# TFAP2B – Transcription factor AP-2-beta, Homo sapiens

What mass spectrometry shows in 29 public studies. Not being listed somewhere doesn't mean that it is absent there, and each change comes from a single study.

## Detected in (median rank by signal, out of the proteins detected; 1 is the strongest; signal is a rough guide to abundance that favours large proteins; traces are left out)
Merkel cell carcinoma xenograft tumor (Homo sapiens with Mus musculus); rank 1400 of 11000 (1 study)
SH-SY5Y cells; rank 2200 of 7500 (12 studies, middle half 1800 to 2700)
SK-N-BE(2) cells; rank 2000 of 5600 (1 study)
BE(2)-C cells; rank 2500 of 7400 (1 study)
WaGa cells (Homo sapiens with Merkel cell polyomavirus); rank 2400 of 4200 (1 study)
A375 cells; rank 3300 of 8100 (3 studies, 2700 to 6200)
NBL-S cells; rank 2400 of 3900 (1 study)
KCNR cells; rank 3900 of 8700 (1 study)
SK-N-BE(2) cells (Homo sapiens with Human alphaherpesvirus 3); rank 3100 of 5600 (1 study)
K562 cells; rank 4600 of 7600 (2 studies)
MAST109 cells; rank 6000 of 8700 (1 study)

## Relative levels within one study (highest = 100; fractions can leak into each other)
breast cancer cell lines 100, skin cancer cell lines 72, esophagus cancer cell lines 72, upper aerodigestive tract cancer cell lines 70, down to thyroid cancer cells 18
MDA-MB-453 cells 100, SUM185PE cells 14, HCC2157 cells 13, HCC1599 cells 12, down to HCC1937 cells 11
A375 cells 100, G-361 cells 61, SK-MEL-3 cells 42, SK-MEL-1 cells 41, down to SH-4 cells 16

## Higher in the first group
gemcitabine plus JNK-IN-8 vs gemcitabine alone, in human A375 melanoma cells: 1.9-fold (n=3)
TM9SF2 knockdown vs non-targeting shRNA control, in human H460 lung cancer cells: 1.6-fold (n=3)
day 17 of differentiation vs day 0, in human induced pluripotent stem cells differentiated into keratinocytes in culture: 16-fold (n=5)
fragile X syndrome vs control, in neurons differentiated from human pluripotent stem cells: 2.7-fold (n=4)

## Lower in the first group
vemurafenib (24 h) vs untreated, in human A375 melanoma cells: quantified only in untreated (n=3)
CR-1-31-B (10 nM, 36 h) vs DMSO, in human A375 melanoma cells: 2.5-fold (n=4)
dexamethasone (1 µM, 48 h) vs untreated, in human A549 lung adenocarcinoma cells: 2.9-fold (n=4)
differentiated vs undifferentiated, wild type, in human SH-SY5Y neuroblastoma cells: 1.9-fold (n=3)
heterozygous USP7 knockout vs wild type, undifferentiated, in human SH-SY5Y neuroblastoma cells: 2.3-fold (n=3)
heterozygous USP7 knockout vs wild type, differentiated, in human SH-SY5Y neuroblastoma cells: 1.7-fold (n=3)
FT671 vs DMSO, undifferentiated, in human SH-SY5Y neuroblastoma cells: 4.4-fold (n=3)
retinoic acid then retinoic acid plus TPA in 10% FBS for 6 days vs undifferentiated, in human SH-SY5Y neuroblastoma cells: 1.5-fold (n=3)
retinoic acid then retinoic acid plus TPA in 3% FBS for 6 days vs undifferentiated, in human SH-SY5Y neuroblastoma cells: 2.2-fold (n=3)
VZV infection (48 h) vs uninfected, in human SK-N-BE2 neuroblastoma cells: 2.5-fold (n=12)
VZV infection (22 h) vs uninfected, in human SK-N-BE2 neuroblastoma cells: 1.6-fold (n=4)

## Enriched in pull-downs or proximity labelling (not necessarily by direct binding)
HA-NPHP4 wild-type pull-down vs HA-GFP alone, in anti-HA pull-downs from human SK-N-BE2 neuroblastoma cells expressing HA-tagged proteins: 3.7-fold (n=4)
HA-NPHP4 S862N pull-down vs HA-GFP alone, in anti-HA pull-downs from human SK-N-BE2 neuroblastoma cells expressing HA-tagged proteins: 3.6-fold (n=4)